LOC100802665 (Histidinol dehydrogenase, chloroplastic) in Glycine max

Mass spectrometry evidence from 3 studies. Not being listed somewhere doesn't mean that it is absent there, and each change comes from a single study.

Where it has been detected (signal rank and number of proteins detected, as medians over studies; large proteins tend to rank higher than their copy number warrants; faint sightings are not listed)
* leaf [#2300 of 7200 (1 study)]
* root [#2900 of 5500 (1 study)]
* seed [#2400 of 3500 (1 study)]